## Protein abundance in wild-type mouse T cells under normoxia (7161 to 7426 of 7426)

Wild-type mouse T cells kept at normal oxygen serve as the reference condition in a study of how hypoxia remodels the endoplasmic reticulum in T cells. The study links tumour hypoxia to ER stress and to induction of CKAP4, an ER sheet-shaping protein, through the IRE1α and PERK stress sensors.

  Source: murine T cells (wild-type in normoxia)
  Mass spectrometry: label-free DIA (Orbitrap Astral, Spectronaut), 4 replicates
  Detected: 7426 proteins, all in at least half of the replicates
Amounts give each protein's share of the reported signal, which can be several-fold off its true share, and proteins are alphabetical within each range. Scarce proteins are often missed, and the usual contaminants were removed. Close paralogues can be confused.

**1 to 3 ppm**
{"Symbol": "Acsl6", "Accession": "Q91WC3"}
{"Symbol": "Acyp2", "Accession": "P56375"}
{"Symbol": "Akap12", "Accession": "Q9WTQ5"}
{"Symbol": "Akap17b", "Accession": "A2A3V1"}
{"Symbol": "Alas1", "Accession": "Q8VC19"}
{"Symbol": "Aldh1l1", "Accession": "Q8R0Y6"}
{"Symbol": "Aldh6a1", "Accession": "Q9EQ20"}
{"Symbol": "Alg14", "Accession": "Q9D081"}
{"Symbol": "Arhgef12", "Accession": "Q8R4H2"}
{"Symbol": "Armc5", "Accession": "Q5EBP3"}
{"Symbol": "Armcx3", "Accession": "Q8BHS6"}
{"Symbol": "Atp6v0a1", "Accession": "Q9Z1G4"}
{"Symbol": "Atp7a", "Accession": "Q64430"}
{"Symbol": "Baz2b", "Accession": "A2AUY4"}
{"Symbol": "Bend5", "Accession": "Q8C6D4"}
{"Symbol": "Birc3", "Accession": "O08863"}
{"Symbol": "Brca2", "Accession": "P97929"}
{"Symbol": "Brwd1", "Accession": "Q921C3"}
{"Symbol": "Brwd3", "Accession": "A2AHJ4"}
{"Symbol": "Bst1", "Accession": "Q64277"}
{"Symbol": "Btbd8", "Accession": "D3YUB6"}
{"Symbol": "Cbfa2t2", "Accession": "O70374"}
{"Symbol": "Ccdc14", "Accession": "Q8K2J4"}
{"Symbol": "Ccdc66", "Accession": "Q6NS45"}
{"Symbol": "Ccdc90b", "Accession": "Q8C3X2"}
{"Symbol": "Cd72", "Accession": "P21855"}
{"Symbol": "Cd81", "Accession": "P35762"}
{"Symbol": "Cdc42bpg", "Accession": "Q80UW5"}
{"Symbol": "Cemip2", "Accession": "Q5FWI3"}
{"Symbol": "Cep78", "Accession": "Q6IRU7"}
{"Symbol": "Chst14", "Accession": "Q80V53"}
{"Symbol": "Cinp", "Accession": "Q9D0V8"}
{"Symbol": "Clcn5", "Accession": "Q9WVD4"}
{"Symbol": "Clec2i", "Accession": "Q9WVF9"}
{"Symbol": "Clnk", "Accession": "Q9QZE2"}
{"Symbol": "Coa8", "Accession": "Q9CQW7"}
{"Symbol": "Cpm", "Accession": "Q80V42"}
{"Symbol": "Crat", "Accession": "P47934"}
{"Symbol": "Crim1", "Accession": "Q9JLL0"}
{"Symbol": "Csgalnact2", "Accession": "Q8C1F4"}
{"Symbol": "Cyb5d2", "Accession": "Q5SSH8"}
{"Symbol": "Deaf1", "Accession": "Q9Z1T5"}
{"Symbol": "Dhx32", "Accession": "Q8BZS9"}
{"Symbol": "Dipk1a", "Accession": "Q9D6I7"}
{"Symbol": "Dipk1b", "Accession": "Q99ML4"}
{"Symbol": "Dnajc30", "Accession": "P59041"}
{"Symbol": "Enpp5", "Accession": "Q9EQG7"}
{"Symbol": "Epb41l5", "Accession": "Q8BGS1"}
{"Symbol": "Fastkd3", "Accession": "Q8BSN9"}
{"Symbol": "Flt3lg", "Accession": "P49772"}
{"Symbol": "Frs2", "Accession": "Q8C180"}
{"Symbol": "Fuom", "Accession": "Q8R2K1"}
{"Symbol": "Gas2", "Accession": "P11862"}
{"Symbol": "Gbp4", "Accession": "A4UUI3"}
{"Symbol": "Gdpd1", "Accession": "Q9CRY7"}
{"Symbol": "Gipc3", "Accession": "Q8R5M0"}
{"Symbol": "Gkap1", "Accession": "Q9JMB0"}
{"Symbol": "Glce", "Accession": "Q9EPS3"}
{"Symbol": "Gpatch2l", "Accession": "Q6PE65"}
{"Symbol": "Gsdme", "Accession": "Q9Z2D3"}
{"Symbol": "Gtpbp6", "Accession": "Q3U6U5"}
{"Symbol": "Hic1", "Accession": "Q9R1Y5"}
{"Symbol": "Igf2", "Accession": "P09535"}
{"Symbol": "Igfbp7", "Accession": "Q61581"}
{"Symbol": "Il7r", "Accession": "P16872"}
{"Symbol": "Jade1", "Accession": "Q6ZPI0"}
{"Symbol": "Kdm7a", "Accession": "Q3UWM4"}
{"Symbol": "Klhl20", "Accession": "Q8VCK5"}
{"Symbol": "Klhl22", "Accession": "Q99JN2"}
{"Symbol": "Klhl26", "Accession": "Q8BGY4"}
{"Symbol": "Kmt5b", "Accession": "Q3U8K7"}
{"Symbol": "Lad1", "Accession": "P57016"}
{"Symbol": "Lilrb4a", "Accession": "Q64281"}
{"Symbol": "Lrrc45", "Accession": "Q8CIM1"}
{"Symbol": "Lyrm9", "Accession": "Q3UN90"}
{"Symbol": "Magee1", "Accession": "Q6PCZ4"}
{"Symbol": "Manea", "Accession": "Q6NXH2"}
{"Symbol": "Map3k20", "Accession": "Q9ESL4"}
{"Symbol": "Map7", "Accession": "O88735"}
{"Symbol": "Marchf7", "Accession": "Q9WV66"}
{"Symbol": "Mast2", "Accession": "Q60592"}
{"Symbol": "Midn", "Accession": "Q3TPJ7"}
{"Symbol": "Mocs1", "Accession": "Q5RKZ7"}
{"Symbol": "Mterf4", "Accession": "Q8BVN4"}
{"Symbol": "Mtfmt", "Accession": "Q9D799"}
{"Symbol": "Mtfp1", "Accession": "Q9CRB8"}
{"Symbol": "Mtres1", "Accession": "Q9CQF4"}
{"Symbol": "Mvb12b", "Accession": "Q6KAU4"}
{"Symbol": "Napepld", "Accession": "Q8BH82"}
{"Symbol": "Ncf2", "Accession": "O70145"}
{"Symbol": "Npl", "Accession": "Q9DCJ9"}
{"Symbol": "Nudt22", "Accession": "Q9DD16"}
{"Symbol": "Pex11g", "Accession": "Q6P6M5"}
{"Symbol": "Pgap1", "Accession": "Q3UUQ7"}
{"Symbol": "Phf1", "Accession": "Q9Z1B8"}
{"Symbol": "Pik3ip1", "Accession": "Q7TMJ8"}
{"Symbol": "Pitpnm2", "Accession": "Q6ZPQ6"}
{"Symbol": "Pkp4", "Accession": "Q68FH0"}
{"Symbol": "Plag1", "Accession": "Q9QYE0"}
{"Symbol": "Plcl1", "Accession": "Q3USB7"}
{"Symbol": "Plekhm1", "Accession": "Q7TSI1"}
{"Symbol": "Plpp6", "Accession": "Q9D4F2"}
{"Symbol": "Pomgnt1", "Accession": "Q91X88"}
{"Symbol": "Pomt1", "Accession": "Q8R2R1"}
{"Symbol": "Ppip5k1", "Accession": "A2ARP1"}
{"Symbol": "Procr", "Accession": "Q64695"}
{"Symbol": "Prxl2b", "Accession": "Q9DB60"}
{"Symbol": "Pxylp1", "Accession": "Q8BHA9"}
{"Symbol": "Q810N5", "Accession": "Q810N5"}
{"Symbol": "Q99KU6", "Accession": "Q99KU6"}
{"Symbol": "Rab3a", "Accession": "P63011"}
{"Symbol": "Rbm4b", "Accession": "Q8VE92"}
{"Symbol": "Rfxank", "Accession": "Q9Z205"}
{"Symbol": "Rgn", "Accession": "Q64374"}
{"Symbol": "Rhob", "Accession": "P62746"}
{"Symbol": "Rnf149", "Accession": "Q3U2C5"}
{"Symbol": "Rnf19a", "Accession": "P50636"}
{"Symbol": "Rps6kc1", "Accession": "Q8BLK9"}
{"Symbol": "Rspry1", "Accession": "Q8BVR6"}
{"Symbol": "Sclt1", "Accession": "G5E861"}
{"Symbol": "Sdcbp2", "Accession": "Q99JZ0"}
{"Symbol": "Selenom", "Accession": "Q8VHC3"}
{"Symbol": "Shpk", "Accession": "Q9D5J6"}
{"Symbol": "Sirt4", "Accession": "Q8R216"}
{"Symbol": "Slc19a2", "Accession": "Q9EQN9"}
{"Symbol": "Slc25a35", "Accession": "Q5SWT3"}
{"Symbol": "Slc31a1", "Accession": "Q8K211"}
{"Symbol": "Slc35f6", "Accession": "Q8VE96"}
{"Symbol": "Slc7a3", "Accession": "P70423"}
{"Symbol": "Slco3a1", "Accession": "Q8R3L5"}
{"Symbol": "Snapc2", "Accession": "Q91XA5"}
{"Symbol": "Sppl2b", "Accession": "Q3TD49"}
{"Symbol": "Spred2", "Accession": "Q924S7"}
{"Symbol": "Spry1", "Accession": "Q9QXV9"}
{"Symbol": "Srgn", "Accession": "P13609"}
{"Symbol": "Srr", "Accession": "Q9QZX7"}
{"Symbol": "Stard3", "Accession": "Q61542"}
{"Symbol": "Stk16", "Accession": "O88697"}
{"Symbol": "Stx2", "Accession": "Q00262"}
{"Symbol": "Suco", "Accession": "Q8C341"}
{"Symbol": "Tasp1", "Accession": "Q8R1G1"}
{"Symbol": "Tbc1d7", "Accession": "Q9D0K0"}
{"Symbol": "Tent5a", "Accession": "D3Z5S8"}
{"Symbol": "Tepsin", "Accession": "Q3U3N6"}
{"Symbol": "Them4", "Accession": "Q3UUI3"}
{"Symbol": "Thnsl1", "Accession": "Q8BH55"}
{"Symbol": "Tmc6", "Accession": "Q7TN60"}
{"Symbol": "Tmed8", "Accession": "Q3UHI4"}
{"Symbol": "Tmem129", "Accession": "Q8K304"}
{"Symbol": "Tmem63a", "Accession": "Q91YT8"}
{"Symbol": "Tnfsf9", "Accession": "P41274"}
{"Symbol": "Tor4a", "Accession": "Q8BH02"}
{"Symbol": "Ttc17", "Accession": "E9PVB5"}
{"Symbol": "Ugt1a7", "Accession": "Q6ZQM8"}
{"Symbol": "Usp45", "Accession": "Q8K387"}
{"Symbol": "Uvssa", "Accession": "Q9D479"}
{"Symbol": "Wdr20", "Accession": "Q9D5R2"}
{"Symbol": "Wfs1", "Accession": "P56695"}
{"Symbol": "Zbtb24", "Accession": "Q80X44"}
{"Symbol": "Znf318", "Accession": "Q99PP2"}
{"Symbol": "Znf382", "Accession": "B2RXC5"}
{"Symbol": "Znf8", "Accession": "Q8BGV5"}

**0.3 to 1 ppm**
{"Symbol": "Abcc5", "Protein id": "Q9R1X5"}
{"Symbol": "Abhd5", "Protein id": "Q9DBL9"}
{"Symbol": "Ablim2", "Protein id": "Q8BL65"}
{"Symbol": "Adcy3", "Protein id": "Q8VHH7"}
{"Symbol": "Als2cl", "Protein id": "Q60I26"}
{"Symbol": "Ankrd10", "Protein id": "Q99LW0"}
{"Symbol": "Ar", "Protein id": "P19091"}
{"Symbol": "Blzf1", "Protein id": "Q8R2X8"}
{"Symbol": "Ca2", "Protein id": "P00920"}
{"Symbol": "Casd1", "Protein id": "Q7TN73"}
{"Symbol": "Ccdc126", "Protein id": "Q8BIS8"}
{"Symbol": "Cd274", "Protein id": "Q9EP73"}
{"Symbol": "Coq8a", "Protein id": "Q60936"}
{"Symbol": "Csnk1g2", "Protein id": "Q8BVP5"}
{"Symbol": "Cul7", "Protein id": "Q8VE73"}
{"Symbol": "Dpy19l4", "Protein id": "A2AJQ3"}
{"Symbol": "Entr1", "Protein id": "A2AIW0"}
{"Symbol": "Epcam", "Protein id": "Q99JW5"}
{"Symbol": "Errfi1", "Protein id": "Q99JZ7"}
{"Symbol": "Etaa1", "Protein id": "Q5SVT3"}
{"Symbol": "Fam219b", "Protein id": "Q14DQ1"}
{"Symbol": "Fas", "Protein id": "P25446"}
{"Symbol": "Fbxw7", "Protein id": "Q8VBV4"}
{"Symbol": "Flywch2", "Protein id": "Q9CQE9"}
{"Symbol": "Fmnl3", "Protein id": "Q6ZPF4"}
{"Symbol": "Gipc2", "Protein id": "Q9Z2H7"}
{"Symbol": "Gpr141", "Protein id": "Q7TQP0"}
{"Symbol": "Hmgn3", "Protein id": "Q9DCB1"}
{"Symbol": "Il10rb", "Protein id": "Q61190"}
{"Symbol": "Irf6", "Protein id": "P97431"}
{"Symbol": "Kcnq5", "Protein id": "Q9JK45"}
{"Symbol": "Kif3c", "Protein id": "O35066"}
{"Symbol": "Lax1", "Protein id": "Q8BHB3"}
{"Symbol": "Lgmn", "Protein id": "O89017"}
{"Symbol": "Lrp12", "Protein id": "Q8BUJ9"}
{"Symbol": "Lyn", "Protein id": "P25911"}
{"Symbol": "Mboat2", "Protein id": "Q8R3I2"}
{"Symbol": "Mbtps1", "Protein id": "Q9WTZ2"}
{"Symbol": "Mdm4", "Protein id": "O35618"}
{"Symbol": "Mpzl2", "Protein id": "O70255"}
{"Symbol": "Mttp", "Protein id": "O08601"}
{"Symbol": "N4bp3", "Protein id": "Q8C7U1"}
{"Symbol": "Nfia", "Protein id": "Q02780"}
{"Symbol": "Ngrn", "Protein id": "Q99KS2"}
{"Symbol": "Nol4l", "Protein id": "Q6DIB4"}
{"Symbol": "P2rx7", "Protein id": "Q9Z1M0"}
{"Symbol": "Pde4a", "Protein id": "O89084"}
{"Symbol": "Phospho1", "Protein id": "Q8R2H9"}
{"Symbol": "Pik3r6", "Protein id": "Q3U6Q4"}
{"Symbol": "Plod1", "Protein id": "Q9R0E2"}
{"Symbol": "Plxdc2", "Protein id": "Q9DC11"}
{"Symbol": "Ppp1r3g", "Protein id": "Q9CW07"}
{"Symbol": "Prodh", "Protein id": "Q9WU79"}
{"Symbol": "Ptrh1", "Protein id": "Q8BW00"}
{"Symbol": "Rbm47", "Protein id": "Q91WT8"}
{"Symbol": "Rgl2", "Protein id": "Q61193"}
{"Symbol": "Rhoq", "Protein id": "Q8R527"}
{"Symbol": "Rit1", "Protein id": "P70426"}
{"Symbol": "Rmnd5b", "Protein id": "Q91YQ7"}
{"Symbol": "Rsad1", "Protein id": "Q5SUV1"}
{"Symbol": "Sall2", "Protein id": "Q9QX96"}
{"Symbol": "Scmh1", "Protein id": "Q8K214"}
{"Symbol": "Selenon", "Protein id": "D3Z2R5"}
{"Symbol": "Sema4f", "Protein id": "Q9Z123"}
{"Symbol": "Sema6b", "Protein id": "O54951"}
{"Symbol": "Sh3rf1", "Protein id": "Q69ZI1"}
{"Symbol": "Slc25a16", "Protein id": "Q8C0K5"}
{"Symbol": "Slc25a42", "Protein id": "Q8R0Y8"}
{"Symbol": "Slc25a44", "Protein id": "Q8BGF9"}
{"Symbol": "Slc25a45", "Protein id": "Q8CFJ7"}
{"Symbol": "Slc26a2", "Protein id": "Q62273"}
{"Symbol": "Slc29a3", "Protein id": "Q99P65"}
{"Symbol": "Slc35e2a", "Protein id": "Q8C811"}
{"Symbol": "Slc37a2", "Protein id": "Q9WU81"}
{"Symbol": "Slc43a2", "Protein id": "Q8CGA3"}
{"Symbol": "Slc6a9", "Protein id": "P28571"}
{"Symbol": "Smox", "Protein id": "Q99K82"}
{"Symbol": "Snx13", "Protein id": "Q6PHS6"}
{"Symbol": "Spag1", "Protein id": "Q80ZX8"}
{"Symbol": "Sprtn", "Protein id": "G3X912"}
{"Symbol": "St3gal1", "Protein id": "P54751"}
{"Symbol": "Tbc1d24", "Protein id": "Q3UUG6"}
{"Symbol": "Thnsl2", "Protein id": "Q80W22"}
{"Symbol": "Tjp1", "Protein id": "P39447"}
{"Symbol": "Tmem134", "Protein id": "Q8R0J4"}
{"Symbol": "Tmem138", "Protein id": "Q9D6G5"}
{"Symbol": "Tmem38b", "Protein id": "Q9DAV9"}
{"Symbol": "Tmem65", "Protein id": "Q4VAE3"}
{"Symbol": "Tmem71", "Protein id": "Q149F5"}
{"Symbol": "Tnfrsf14", "Protein id": "Q80WM9"}
{"Symbol": "Tspyl2", "Protein id": "Q7TQI8"}
{"Symbol": "Ttll4", "Protein id": "Q80UG8"}
{"Symbol": "Zmat1", "Protein id": "Q3V0C1"}
{"Symbol": "Znf18", "Protein id": "Q810A1"}
{"Symbol": "Znf276", "Protein id": "Q8CE64"}

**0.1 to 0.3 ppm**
{"Gene name": "Epn2", "Accession": "Q8CHU3"}
{"Gene name": "Hif1a", "Accession": "Q61221"}
{"Gene name": "Nrip1", "Accession": "Q8CBD1"}
{"Gene name": "Ppm1m", "Accession": "Q8BU27"}
{"Gene name": "Slc16a6", "Accession": "B1AT66"}
{"Gene name": "Spry4", "Accession": "Q9WTP2"}
{"Gene name": "Tmcc1", "Accession": "Q69ZZ6"}
{"Gene name": "Tmem35b", "Accession": "Q3U0Y2"}

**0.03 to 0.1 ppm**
{"Gene name": "Zscan2", "Protein id": "Q07230"}